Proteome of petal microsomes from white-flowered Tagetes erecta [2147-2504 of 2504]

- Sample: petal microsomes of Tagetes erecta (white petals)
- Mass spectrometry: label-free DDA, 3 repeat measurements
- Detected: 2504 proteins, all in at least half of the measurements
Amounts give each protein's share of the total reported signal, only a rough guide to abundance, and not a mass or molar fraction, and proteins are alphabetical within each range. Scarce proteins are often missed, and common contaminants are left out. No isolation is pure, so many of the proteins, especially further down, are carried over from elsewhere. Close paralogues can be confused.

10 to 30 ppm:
- LOC110864484 – ubiquitin carboxyl-terminal hydrolase 9-like isoform X1 [XP_021969250.1]
- LOC110864609 – probable glutamyl endopeptidase, chloroplastic [XP_021969416.1]
- LOC110864806 – C-terminal binding protein AN-like [XP_021969646.1]
- LOC110864851 – heat shock 70 kDa protein 17-like [XP_021969707.1]
- LOC110865172 – adenylate kinase 4-like [XP_021970086.1]
- LOC110865191 – uncharacterized protein LOC110865191 isoform X1 [XP_021970104.1]
- LOC110865347 – cystathionine beta-lyase, chloroplastic-like [XP_021970279.1]
- LOC110865391 – delta-1-pyrroline-5-carboxylate synthase-like [XP_021970330.1]
- LOC110865451 – COP9 signalosome complex subunit 2-like isoform X1 [XP_021970394.1]
- LOC110867206 – calcium-dependent protein kinase 7-like [XP_021972030.1]
- LOC110867532 – selenium-binding protein 2-like [XP_021972194.1]
- LOC110867888 – tubulin beta-2 chain [XP_021972636.1]
- LOC110867937 – ATP-dependent zinc metalloprotease FTSH 4, mitochondrial-like isoform X1 [XP_021972693.1]
- LOC110868145 – galacturonosyltransferase 8-like [XP_021972927.1]
- LOC110868435 – serine/threonine-protein kinase SAPK2-like isoform X1 [XP_021973284.1]
- LOC110868476 – callose synthase 3-like isoform X1 [XP_021973330.1]
- LOC110868479 – presequence protease 1, chloroplastic/mitochondrial-like [XP_021973333.1]
- LOC110868698 – probable galacturonosyltransferase 13 [XP_021973630.1]
- LOC110868831 – uncharacterized protein LOC110868831 [XP_021973788.1]
- LOC110869096 – serine/threonine protein phosphatase 2A regulatory subunit B''beta-like [XP_021974082.1]
- LOC110871241 – 26S proteasome regulatory subunit 4 homolog A-like [XP_021975808.1]
- LOC110871306 – myosin-6-like isoform X1 [XP_021975831.1]
- LOC110871639 – ABC transporter B family member 26, chloroplastic [XP_021976044.1]
- LOC110871954 – nuclear pore complex protein NUP155-like [XP_021976415.1]
- LOC110872125 – phosphoenolpyruvate carboxylase 4-like [XP_021976593.1]
- LOC110872269 – U-box domain-containing protein 44-like [XP_021976735.1]
- LOC110872290 – ras-related protein Rab7-like [XP_021976755.1]
- LOC110872693 – ferritin-4, chloroplastic-like [XP_021977245.1]
- LOC110872783 – peptide methionine sulfoxide reductase-like [XP_021977351.1]
- LOC110872822 – arabinosyltransferase RRA3-like [XP_021977392.1]
- LOC110872972 – CDPK-related kinase 4-like [XP_021977567.1]
- LOC110873177 – uncharacterized protein LOC110873177 [XP_021977793.1]
- LOC110873794 – aspartate aminotransferase, cytoplasmic-like [XP_021978485.1]
- LOC110873898 – ras-related protein Rab2BV [XP_021978615.1]
- LOC110874032 – serine/threonine-protein phosphatase PP2A-2 catalytic subunit-like [XP_021978676.1]
- LOC110876399 – THO complex subunit 7A [XP_021980268.1]
- LOC110876983 – WD-40 repeat-containing protein MSI1 [XP_021980835.1]
- LOC110877649 – fructose-1,6-bisphosphatase, chloroplastic [XP_021981504.1]
- LOC110877859 – isoamylase 3, chloroplastic isoform X1 [XP_021981773.1]
- LOC110877935 – 2-C-methyl-D-erythritol 4-phosphate cytidylyltransferase, chloroplastic-like [XP_021981854.1]
- LOC110877987 – 60S acidic ribosomal protein P1-like [XP_021981923.1]
- LOC110878284 – mitochondrial proton/calcium exchanger protein-like [XP_021982257.1]
- LOC110878370 – probable methyltransferase PMT9 [XP_021982354.1]
- LOC110878463 – alpha-mannosidase At3g26720-like [XP_021982457.1]
- LOC110878676 – plant intracellular Ras-group-related LRR protein 4-like [XP_021982722.1]
- LOC110878757 – lycopene beta cyclase, chloroplastic/chromoplastic [XP_021982812.1]
- LOC110878914 – LRR receptor-like serine/threonine-protein kinase ERECTA [XP_021983002.1]
- LOC110878986 – cystathionine gamma-synthase 1, chloroplastic-like [XP_021983087.1]
- LOC110879038 – pentatricopeptide repeat-containing protein At5g15980, mitochondrial-like [XP_021983134.1]
- LOC110879387 – low-temperature-induced cysteine proteinase-like [XP_021983526.1]
- LOC110879393 – kinesin-like protein KIN-4A [XP_021983536.1]
- LOC110879539 – protein RETICULATA-RELATED 1, chloroplastic-like [XP_021983702.1]
- LOC110879643 – chaperone protein ClpB1-like [XP_021983848.1]
- LOC110879900 – elongation factor 1-delta 1-like [XP_021984130.1]
- LOC110879985 – mitochondrial phosphate carrier protein 3, mitochondrial-like [XP_021984232.1]
- LOC110880133 – protein NRT1/ PTR FAMILY 1.2-like [XP_021984400.1]
- LOC110880185 – GDSL esterase/lipase APG [XP_021984460.1]
- LOC110880308 – pectinesterase-like [XP_021984578.1]
- LOC110881068 – benzyl alcohol O-benzoyltransferase-like [XP_021985137.1]
- LOC110883069 – 3-hydroxyisobutyryl-CoA hydrolase 1-like [XP_021986617.1]
- LOC110884252 – ABC transporter C family member 14-like [XP_021987630.1]
- LOC110884259 – translocase of chloroplast 159, chloroplastic-like [XP_021987645.1]
- LOC110884406 – mitochondrial amidoxime reducing component 2-like [XP_021987807.1]
- LOC110884523 – phytochrome B-like [XP_021987936.1]
- LOC110884589 – magnesium-chelatase subunit ChlH, chloroplastic-like [XP_021987999.1]
- LOC110884825 – mitochondrial Rho GTPase 2-like [XP_021988228.1]
- LOC110885127 – glutathione synthetase, chloroplastic [XP_021988512.1]
- LOC110885335 – ATP-sulfurylase 3, chloroplastic-like [XP_021988712.1]
- LOC110885399 – transcription elongation factor SPT6 homolog [XP_021988778.1]
- LOC110885579 – E3 ubiquitin-protein ligase UPL3-like isoform X1 [XP_021988972.1]
- LOC110885772 – omega-amidase, chloroplastic [XP_021989173.1]
- LOC110886147 – homogentisate phytyltransferase 1, chloroplastic-like [XP_021989602.1]
- LOC110886563 – hydroxyphenylpyruvate reductase-like [XP_021990064.1]
- LOC110889075 – DNA-directed RNA polymerases IV and V subunit 2-like [XP_021992266.1]
- LOC110889081 – somatic embryogenesis receptor kinase 1-like isoform X1 [XP_021992274.1]
- LOC110889388 – mitochondrial import inner membrane translocase subunit TIM22-2-like [XP_021992590.1]
- LOC110889642 – vesicle-fusing ATPase-like [XP_021992898.1]
- LOC110889756 – UDP-glycosyltransferase TURAN [XP_021993015.1]
- LOC110889854 – methylcrotonoyl-CoA carboxylase beta chain, mitochondrial [XP_021993120.1]
- LOC110890167 – glyceraldehyde-3-phosphate dehydrogenase GAPCP1, chloroplastic-like [XP_021993428.1]
- LOC110890350 – chaperone protein dnaJ A7A, chloroplastic-like [XP_021993641.1]
- LOC110890611 – probable aldo-keto reductase 2 [XP_021993914.1]
- LOC110890752 – stearoyl-[acyl-carrier-protein] 9-desaturase, chloroplastic [XP_021994071.1]
- LOC110890854 – receptor-like kinase TMK4 [XP_021994197.1]
- LOC110891225 – uncharacterized protein LOC110891225 [XP_021994617.1]
- LOC110892585 – uncharacterized protein LOC110892585 [XP_021995434.1]
- LOC110892587 – mitotic checkpoint protein BUB3.3-like [XP_021995436.1]
- LOC110893661 – threonine synthase 1, chloroplastic-like isoform X1 [XP_021996433.1]
- LOC110893919 – actin-depolymerizing factor 4 [XP_021996765.1]
- LOC110894031 – probable serine/threonine-protein kinase PBL17 [XP_021996883.1]
- LOC110894379 – probable methyltransferase PMT5 [XP_021997295.1]
- LOC110894697 – 4-coumarate--CoA ligase-like 5 [XP_021997613.1]
- LOC110895149 – ras-related protein RABA1f-like [XP_021998121.1]
- LOC110895195 – aspartic proteinase-like protein 2 [XP_021998166.1]
- LOC110895281 – peroxisomal (S)-2-hydroxy-acid oxidase GLO1 isoform X1 [XP_021998254.1]
- LOC110895679 – CDPK-related protein kinase-like [XP_021998697.1]
- LOC110895993 – translation initiation factor eIF-2B subunit beta [XP_021999081.1]
- LOC110896021 – AP-1 complex subunit gamma-2-like [XP_021999122.1]
- LOC110897292 – tubulin beta chain-like [XP_021999736.1]
- LOC110897681 – L-galactono-1,4-lactone dehydrogenase, mitochondrial [XP_022000110.1]
- LOC110898069 – UDP-D-apiose/UDP-D-xylose synthase 2 [XP_022000491.1]
- LOC110898194 – uncharacterized protein LOC110898194 isoform X1 [XP_022000643.1]
- LOC110898878 – uncharacterized protein LOC110898878 [XP_022001426.1]
- LOC110899094 – uncharacterized protein LOC110899094 isoform X1 [XP_022001663.1]
- LOC110899180 – ATP-dependent zinc metalloprotease FTSH 4, mitochondrial-like isoform X1 [XP_022001743.1]
- LOC110899245 – xyloglucan 6-xylosyltransferase 2-like [XP_022001823.1]
- LOC110899957 – alkane hydroxylase MAH1-like [XP_022002546.1]
- LOC110900113 – oxysterol-binding protein-related protein 3A-like [XP_022002709.1]
- LOC110900241 – probable inactive receptor kinase At5g58300 [XP_022002844.1]
- LOC110903906 – uncharacterized protein LOC110903906 [XP_022005393.1]
- LOC110903987 – casein kinase II subunit alpha-like [XP_022005486.1]
- LOC110904210 – AP-2 complex subunit alpha-2-like [XP_022005730.1]
- LOC110904306 – 4-hydroxy-3-methylbut-2-en-1-yl diphosphate synthase (ferredoxin), chloroplastic [XP_022005842.1]
- LOC110904463 – ABC transporter B family member 1 [XP_022006000.1]
- LOC110904465 – cell division cycle protein 48 homolog [XP_022006002.1]
- LOC110904470 – phenylalanine ammonia-lyase-like [XP_022006006.1]
- LOC110904518 – glutamate--tRNA ligase, chloroplastic/mitochondrial [XP_022006050.1]
- LOC110904571 – probable small nuclear ribonucleoprotein F [XP_022006106.1]
- LOC110904607 – ATPase ASNA1 homolog [XP_022006143.1]
- LOC110904609 – SEC12-like protein 1 [XP_022006147.1]
- LOC110906430 – vesicle-associated membrane protein 711-like [XP_022007259.1]
- LOC110908056 – ATP-dependent zinc metalloprotease FTSH, chloroplastic-like [XP_022008653.1]
- LOC110908072 – triosephosphate isomerase, cytosolic [XP_022008671.1]
- LOC110908142 – ATP sulfurylase 2-like [XP_022008739.1]
- LOC110908654 – pyruvate kinase, cytosolic isozyme [XP_022009300.1]
- LOC110908698 – uncharacterized protein LOC110908698 [XP_022009357.1]
- LOC110908793 – protein SWEETIE [XP_022009464.1]
- LOC110909264 – centrosomal protein of 162 kDa-like [XP_022009988.1]
- LOC110909348 – UBP1-associated protein 2B-like [XP_022010065.1]
- LOC110910017 – protein furry homolog-like [XP_022010425.1]
- LOC110910191 – signal recognition particle 54 kDa protein 2 isoform X1 [XP_022010589.1]
- LOC110910338 – cellulose synthase A catalytic subunit 4 [XP_022010704.1]
- LOC110910498 – alpha-mannosidase I MNS4 [XP_022010832.1]
- LOC110910582 – uncharacterized protein LOC110910582 [XP_022010898.1]
- LOC110911364 – 50S ribosomal protein L15, chloroplastic [XP_022011665.1]
- LOC110912661 – ERAD-associated E3 ubiquitin-protein ligase component HRD3A-like [XP_022013125.1]
- LOC110915225 – monocopper oxidase-like protein SKS1 [XP_022015579.1]
- LOC110915254 – probable sulfate transporter 3.3 [XP_022015613.1]
- LOC110915301 – phototropin-1-like [XP_022015670.1]
- LOC110915334 – derlin-2.2 [XP_022015707.1]
- LOC110915500 – ATP-dependent Clp protease ATP-binding subunit ClpA homolog CD4B, chloroplastic-like [XP_022015906.1]
- LOC110915619 – molybdate transporter 2 [XP_022016040.1]
- LOC110915735 – transportin-1-like isoform X1 [XP_022016177.1]
- LOC110916879 – uncharacterized protein LOC110916879 [XP_022017224.1]
- LOC110917344 – ADP-ribosylation factor GTPase-activating protein AGD3 isoform X1 [XP_022017609.1]
- LOC110917770 – probable acyl-activating enzyme 17, peroxisomal [XP_022017914.1]
- LOC110918093 – dynamin-related protein 3A-like [XP_022018163.1]
- LOC110918248 – uncharacterized protein LOC110918248 [XP_022018286.1]
- LOC110918363 – GDT1-like protein 4 [XP_022018392.1]
- LOC110918409 – heat shock 70 kDa protein 16-like [XP_022018427.1]
- LOC110918468 – UDP-arabinose 4-epimerase 1-like [XP_022018471.1]
- LOC110918581 – proteasome subunit alpha type-4-like [XP_022018570.1]
- LOC110919283 – leucine-rich repeat receptor-like serine/threonine/tyrosine-protein kinase SOBIR1 [XP_022019245.1]
- LOC110920763 – intron-binding protein aquarius [XP_022020650.1]
- LOC110921084 – UPF0160 protein C694.04c-like [XP_022021047.1]
- LOC110921706 – alpha,alpha-trehalose-phosphate synthase [XP_022021743.1]
- LOC110921955 – ABC transporter B family member 1-like [XP_022021975.1]
- LOC110923531 – serine/threonine-protein phosphatase 5-like isoform X1 [XP_022023302.1]
- LOC110924030 – bifunctional aspartokinase/homoserine dehydrogenase, chloroplastic-like [XP_022023768.1]
- LOC110924852 – alpha-1,4 glucan phosphorylase L isozyme, chloroplastic/amyloplastic-like [XP_022024529.1]
- LOC110925875 – L-arabinokinase-like [XP_022025379.1]
- LOC110926071 – uncharacterized protein LOC110926071 [XP_022025523.1]
- LOC110926085 – G-type lectin S-receptor-like serine/threonine-protein kinase At2g19130 [XP_022025530.1]
- LOC110926102 – AP-3 complex subunit delta [XP_022025539.1]
- LOC110926180 – mitochondrial adenine nucleotide transporter ADNT1-like [XP_022025627.1]
- LOC110926416 – aspartokinase 2, chloroplastic-like isoform X1 [XP_022025872.1]
- LOC110926476 – glucose-6-phosphate 1-dehydrogenase, cytoplasmic isoform [XP_022025934.1]
- LOC110927033 – ABC transporter F family member 1-like [XP_022026320.1]
- LOC110927324 – probable methionine--tRNA ligase [XP_022026683.1]
- LOC110927338 – gamma-tubulin complex component 5-like [XP_022026705.1]
- LOC110927365 – probable pectate lyase 8 [XP_022026735.1]
- LOC110928826 – leucine aminopeptidase 1-like [XP_022027562.1]
- LOC110929005 – proteasome subunit beta type-6-like [XP_022027786.1]
- LOC110929254 – D-amino-acid transaminase, chloroplastic-like isoform X1 [XP_022028082.1]
- LOC110929336 – glucose-1-phosphate adenylyltransferase large subunit 3, chloroplastic/amyloplastic [XP_022028170.1]
- LOC110929472 – chitin elicitor receptor kinase 1-like isoform X1 [XP_022028322.1]
- LOC110929501 – dynamin-related protein 3A [XP_022028346.1]
- LOC110929738 – ABC transporter C family member 3-like [XP_022028615.1]
- LOC110929821 – alkane hydroxylase MAH1-like [XP_022028703.1]
- LOC110929958 – probable 1-deoxy-D-xylulose-5-phosphate synthase, chloroplastic [XP_022028849.1]
- LOC110929979 – uncharacterized protein LOC110929979 [XP_022028868.1]
- LOC110930032 – isoleucine--tRNA ligase, chloroplastic/mitochondrial [XP_022028934.1]
- LOC110930060 – V-type proton ATPase subunit c''2-like [XP_022028974.1]
- LOC110930509 – short-chain dehydrogenase TIC 32, chloroplastic-like [XP_022029514.1]
- LOC110930710 – eukaryotic translation initiation factor 2 subunit alpha homolog [XP_022029759.1]
- LOC110930886 – serine/threonine-protein kinase tricorner-like [XP_022029969.1]
- LOC110935473 – developmentally-regulated G-protein 2 [XP_022033548.1]
- LOC110935573 – hexokinase-1-like [XP_022033637.1]
- LOC110936333 – ubiquitin-activating enzyme E1 1-like isoform X1 [XP_022034390.1]
- LOC110936449 – serine/threonine-protein kinase TOR-like [XP_022034536.1]
- LOC110936656 – probable alkaline/neutral invertase D [XP_022034763.1]
- LOC110937029 – dammarenediol II synthase-like isoform X1 [XP_022035133.1]
- LOC110937225 – CBL-interacting serine/threonine-protein kinase 23 isoform X1 [XP_022035314.1]
- LOC110937281 – probable starch synthase 4, chloroplastic/amyloplastic [XP_022035368.1]
- LOC110937454 – serine/threonine-protein phosphatase 6 regulatory subunit 3-like [XP_022035568.1]
- LOC110937562 – exportin-2 [XP_022035692.1]
- LOC110937865 – glucose-induced degradation protein 8 homolog isoform X1 [XP_022036006.1]
- LOC110938057 – vacuolar protein sorting-associated protein 2 homolog 1 [XP_022036218.1]
- LOC110938095 – uncharacterized protein LOC110938095 [XP_022036260.1]
- LOC110938147 – fatty acid hydroperoxide lyase, chloroplastic-like [XP_022036310.1]
- LOC110938222 – guanine nucleotide-binding protein subunit beta isoform X1 [XP_022036369.1]
- LOC110938237 – polyadenylate-binding protein 2-like [XP_022036386.1]
- LOC110939606 – protein STRUBBELIG-RECEPTOR FAMILY 8-like isoform X3 [XP_022036871.1]
- LOC110939690 – receptor protein kinase TMK1 [XP_022036954.1]
- LOC110939859 – UDP-glucuronic acid decarboxylase 5-like [XP_022037128.1]
- LOC110939907 – mitogen-activated protein kinase 3-like [XP_022037175.1]
- LOC110939992 – aconitate hydratase, cytoplasmic-like isoform X1 [XP_022037247.1]
- LOC110940728 – mitogen-activated protein kinase 9-like [XP_022037980.1]
- LOC110940773 – putative clathrin assembly protein At5g35200 isoform X1 [XP_022038028.1]
- LOC110940861 – dolichyl-diphosphooligosaccharide--protein glycosyltransferase subunit 1A-like [XP_022038124.1]
- LOC110940986 – galactokinase isoform X1 [XP_022038258.1]
- LOC110941130 – uncharacterized protein LOC110941130 [XP_022038446.1]
- LOC110941618 – nucleolar protein 56-like [XP_022038973.1]
- LOC110941907 – DExH-box ATP-dependent RNA helicase DExH14 [XP_022039291.1]
- LOC110942125 – mitochondrial import inner membrane translocase subunit TIM22-2-like [XP_022039540.1]
- LOC110942196 – psbP domain-containing protein 4, chloroplastic isoform X1 [XP_022039635.1]
- LOC110942221 – probable phosphoribosylformylglycinamidine synthase, chloroplastic/mitochondrial [XP_022039664.1]
- LOC110942235 – uncharacterized protein LOC110942235 [XP_022039674.1]
- LOC110942447 – serine hydroxymethyltransferase 2, mitochondrial [XP_022039919.1]
- rpoA – DNA-directed RNA polymerase subunit alpha [Q1KXS7]

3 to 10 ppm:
- AMY1A [AMYS_HUMAN]
- LOC110864375 – bifunctional UDP-glucose 4-epimerase and UDP-xylose 4-epimerase 3-like [XP_021969116.1]
- LOC110864526 – ras-related protein RABH1b-like [XP_021969306.1]
- LOC110864775 – cytochrome P450 86A8-like [XP_021969608.1]
- LOC110865664 – vacuolar-sorting receptor 1-like [XP_021970682.1]
- LOC110865981 – histidinol-phosphate aminotransferase, chloroplastic-like isoform X1 [XP_021971017.1]
- LOC110867822 – 8-hydroxygeraniol dehydrogenase-like [XP_021972528.1]
- LOC110868151 – 17.5 kDa class I heat shock protein-like [XP_021972936.1]
- LOC110868500 – protein GRAVITROPIC IN THE LIGHT 1 isoform X1 [XP_021973364.1]
- LOC110868536 – 4-hydroxy-3-methylbut-2-en-1-yl diphosphate synthase (ferredoxin), chloroplastic-like [XP_021973422.1]
- LOC110868589 – uridine kinase-like protein 1, chloroplastic [XP_021973483.1]
- LOC110868650 – monodehydroascorbate reductase 4, peroxisomal-like [XP_021973569.1]
- LOC110868868 – mannose-1-phosphate guanylyltransferase 1-like [XP_021973827.1]
- LOC110869297 – cytochrome P450 711A1 isoform X1 [XP_021974289.1]
- LOC110871660 – uncharacterized protein LOC110871660 [XP_021976069.1]
- LOC110873086 – fatty acid amide hydrolase-like [XP_021977707.1]
- LOC110873257 – 6-phosphofructo-2-kinase/fructose-2,6-bisphosphatase [XP_021977881.1]
- LOC110873266 – uncharacterized protein LOC110873266 [XP_021977891.1]
- LOC110873274 – asparagine synthetase [glutamine-hydrolyzing] 1 [XP_021977900.1]
- LOC110873319 – signal recognition particle 54 kDa protein, chloroplastic [XP_021977940.1]
- LOC110873759 – receptor-like protein kinase THESEUS 1 [XP_021978440.1]
- LOC110876680 – tubulin alpha-3 chain-like [XP_021980539.1]
- LOC110876721 – allene oxide synthase-like [XP_021980575.1]
- LOC110877157 – chloroplast processing peptidase-like [XP_021981016.1]
- LOC110877348 – synaptotagmin-5-like [XP_021981184.1]
- LOC110877601 – leucine aminopeptidase 1-like [XP_021981455.1]
- LOC110878160 – stearoyl-[acyl-carrier-protein] 9-desaturase, chloroplastic [XP_021982111.1]
- LOC110879512 – arabinosyltransferase RRA3-like [XP_021983673.1]
- LOC110879894 – nucleolar protein 56-like isoform X1 [XP_021984123.1]
- LOC110879919 – protein NUCLEAR FUSION DEFECTIVE 4-like [XP_021984154.1]
- LOC110879944 – glutamate-1-semialdehyde 2,1-aminomutase, chloroplastic-like [XP_021984187.1]
- LOC110881990 – nucleolin 1-like isoform X1 [XP_021985798.1]
- LOC110884484 – CLIP-associated protein-like [XP_021987893.1]
- LOC110885046 – DExH-box ATP-dependent RNA helicase DExH11 [XP_021988436.1]
- LOC110885309 – tyrosine--tRNA ligase 1, cytoplasmic-like isoform X1 [XP_021988680.1]
- LOC110885461 – importin subunit alpha-2-like [XP_021988852.1]
- LOC110885732 – PTI1-like tyrosine-protein kinase At3g15890 [XP_021989133.1]
- LOC110885745 – lys-63-specific deubiquitinase BRCC36-like [XP_021989142.1]
- LOC110886321 – polyadenylate-binding protein 8-like [XP_021989796.1]
- LOC110887024 – probable protein S-acyltransferase 23 [XP_021990624.1]
- LOC110889176 – glyceraldehyde-3-phosphate dehydrogenase GAPCP1, chloroplastic-like [XP_021992371.1]
- LOC110889188 – vacuolar protein sorting-associated protein 35B-like isoform X1 [XP_021992385.1]
- LOC110889692 – uncharacterized protein At1g04910-like [XP_021992948.1]
- LOC110889779 – polyphenol oxidase I, chloroplastic-like [XP_021993035.1]
- LOC110890104 – serine/threonine-protein phosphatase BSL1-like isoform X1 [XP_021993364.1]
- LOC110890742 – mitochondrial proton/calcium exchanger protein-like [XP_021994060.1]
- LOC110891245 – probable LRR receptor-like serine/threonine-protein kinase At1g67720 [XP_021994627.1]
- LOC110893895 – conserved oligomeric Golgi complex subunit 1-like [XP_021996741.1]
- LOC110894224 – glyoxylate/hydroxypyruvate reductase A HPR2 isoform X1 [XP_021997110.1]
- LOC110894371 – alpha-1,4 glucan phosphorylase L-2 isozyme, chloroplastic/amyloplastic-like isoform X1 [XP_021997283.1]
- LOC110894710 – phenylalanine--tRNA ligase, chloroplastic/mitochondrial [XP_021997630.1]
- LOC110894776 – probable inactive receptor kinase At5g58300 [XP_021997698.1]
- LOC110895438 – calcium-transporting ATPase 2, plasma membrane-type-like [XP_021998448.1]
- LOC110895902 – receptor protein kinase TMK1-like [XP_021998979.1]
- LOC110897757 – plastidial pyruvate kinase 2-like [XP_022000179.1]
- LOC110898856 – actin-like [XP_022001396.1]
- LOC110899002 – E3 ubiquitin-protein ligase UPL1-like [XP_022001555.1]
- LOC110899330 – probable plastid-lipid-associated protein 8, chloroplastic [XP_022001917.1]
- LOC110899463 – transformation/transcription domain-associated protein-like [XP_022002050.1]
- LOC110899669 – ras-related protein RABD2c-like [XP_022002251.1]
- LOC110900272 – brefeldin A-inhibited guanine nucleotide-exchange protein 2-like [XP_022002867.1]
- LOC110900541 – 3-ketoacyl-CoA synthase 11-like [XP_022003121.1]
- LOC110903134 – UDP-arabinopyranose mutase 2-like [XP_022004983.1]
- LOC110903725 – uncharacterized protein LOC110903725 [XP_022005198.1]
- LOC110904843 – SEC1 family transport protein SLY1 [XP_022006407.1]
- LOC110908062 – histidinol-phosphate aminotransferase, chloroplastic-like [XP_022008661.1]
- LOC110908240 – AP-3 complex subunit mu [XP_022008851.1]
- LOC110908466 – ferrochelatase-2, chloroplastic [XP_022009106.1]
- LOC110908746 – tubulin alpha-3 chain-like [XP_022009414.1]
- LOC110908934 – mannan endo-1,4-beta-mannosidase 7 [XP_022009628.1]
- LOC110908997 – actin, alpha skeletal muscle-like [XP_022009693.1]
- LOC110910818 – EH domain-containing protein 1-like [XP_022011097.1]
- LOC110911184 – photosystem I assembly factor PSA3, chloroplastic [XP_022011479.1]
- LOC110911516 – probable 26S proteasome non-ATPase regulatory subunit 3 [XP_022011834.1]
- LOC110911661 – protein MEI2-like 5 [XP_022011973.1]
- LOC110912009 – alcohol dehydrogenase 1 isoform X1 [XP_022012362.1]
- LOC110912119 – soluble starch synthase 1, chloroplastic/amyloplastic-like [XP_022012485.1]
- LOC110912834 – glycylpeptide N-tetradecanoyltransferase 1-like [XP_022013339.1]
- LOC110915139 – fructose-bisphosphate aldolase 3, chloroplastic [XP_022015474.1]
- LOC110915554 – peptide methionine sulfoxide reductase-like [XP_022015964.1]
- LOC110916312 – metacaspase-4-like [XP_022016748.1]
- LOC110916469 – protein transport protein SEC23-like [XP_022016893.1]
- LOC110916929 – random slug protein 5 [XP_022017276.1]
- LOC110917001 – DEAD-box ATP-dependent RNA helicase 56-like isoform X1 [XP_022017318.1]
- LOC110917412 – COP9 signalosome complex subunit 1-like [XP_022017663.1]
- LOC110917638 – uncharacterized protein LOC110917638 [XP_022017820.1]
- LOC110918529 – uncharacterized protein At5g49945-like [XP_022018525.1]
- LOC110918577 – uncharacterized protein LOC110918577 [XP_022018564.1]
- LOC110918721 – cytochrome P450 89A2-like isoform X1 [XP_022018694.1]
- LOC110918730 – alpha,alpha-trehalose-phosphate synthase [XP_022018702.1]
- LOC110919811 – protein STICHEL-like 3, partial [XP_022019756.1]
- LOC110920804 – 60S ribosomal protein L18a-2-like [XP_022020695.1]
- LOC110921185 – FT-interacting protein 1-like [XP_022021160.1]
- LOC110922544 – carbonic anhydrase-like isoform X1 [XP_022022524.1]
- LOC110923551 – heat shock 70 kDa protein 17-like [XP_022023315.1]
- LOC110926316 – phosphoglucomutase, cytoplasmic-like [XP_022025756.1]
- LOC110926857 – arogenate dehydratase/prephenate dehydratase 6, chloroplastic-like [XP_022026202.1]
- LOC110926965 – transcription initiation factor IIE subunit alpha [XP_022026277.1]
- LOC110929882 – ubiquitin-conjugating enzyme E2 35-like [XP_022028762.1]
- LOC110930856 – serine/threonine-protein phosphatase BSL3 isoform X1 [XP_022029934.1]
- LOC110930877 – uncharacterized protein LOC110930877 [XP_022029959.1]
- LOC110932994 – heat shock cognate 70 kDa protein-like [XP_022031934.1]
- LOC110936270 – 3-ketoacyl-CoA synthase 4 [XP_022034304.1]
- LOC110936329 – cell division protein FtsZ homolog 2-1, chloroplastic-like [XP_022034388.1]
- LOC110937270 – glycogen phosphorylase 1-like [XP_022035356.1]
- LOC110937308 – myosin-12 isoform X1 [XP_022035397.1]
- LOC110937503 – cellulose synthase A catalytic subunit 3 [XP_022035624.1]
- LOC110937530 – protein TSS [XP_022035655.1]
- LOC110937965 – nuclear pore complex protein NUP93A [XP_022036124.1]
- LOC110938102 – DUF21 domain-containing protein At1g55930, chloroplastic-like isoform X1 [XP_022036266.1]
- LOC110940803 – NEDD8-activating enzyme E1 regulatory subunit AXR1-like [XP_022038063.1]
- LOC110940904 – tubulin beta chain-like [XP_022038161.1]
- LOC110940919 – probable pectin methyltransferase QUA2 [XP_022038176.1]
- LOC110940942 – ubiquitin carboxyl-terminal hydrolase 12-like [XP_022038205.1]
- LOC110941478 – ornithine carbamoyltransferase, chloroplastic [XP_022038802.1]
- LOC110942101 – syntaxin-52-like isoform X1 [XP_022039509.1]

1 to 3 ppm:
- ccmFn – cytochrome c biogenesis FN (mitochondrion) [YP_008999571.1]
- CSN1S1 [CAS1_BOVIN]
- LOC110865466 – casein kinase 1-like protein 1 [XP_021970409.1]
- LOC110868259 – ubiquitin carboxyl-terminal hydrolase 12-like isoform X1 [XP_021973074.1]
- LOC110868285 – S-adenosylmethionine synthase 2-like [XP_021973107.1]
- LOC110872749 – potassium transporter 2-like isoform X1 [XP_021977309.1]
- LOC110873148 – peroxisomal acyl-coenzyme A oxidase 1-like [XP_021977766.1]
- LOC110875400 – uncharacterized protein LOC110875400 [XP_021979292.1]
- LOC110884324 – GTP-binding protein SAR1A [XP_021987721.1]
- LOC110884667 – cellulose synthase A catalytic subunit 1 [XP_021988086.1]
- LOC110886582 – eukaryotic translation initiation factor-like isoform X1 [XP_021990088.1]
- LOC110890945 – 60S acidic ribosomal protein P2-like [XP_021994278.1]
- LOC110893891 – probable sucrose-phosphate synthase 1 [XP_021996733.1]
- LOC110894690 – endoplasmin homolog [XP_021997608.1]
- LOC110903857 – uncharacterized protein LOC110903857 [XP_022005347.1]
- LOC110904544 – GDSL esterase/lipase At5g33370-like [XP_022006083.1]
- LOC110917021 – plasma membrane ATPase 1-like [XP_022017332.1]
- LOC110921469 – E3 ubiquitin-protein ligase RGLG2-like isoform X1 [XP_022021485.1]
- LOC110922362 – eukaryotic translation initiation factor 4G-like isoform X1 [XP_022022376.1]
- LOC110927059 – beta-galactosidase 8-like isoform X1 [XP_022026341.1]
- LOC110939956 – kinesin-like protein KIN-5D [XP_022037216.1]
- LOC110940820 – vesicle-associated protein 4-2-like [XP_022038084.1]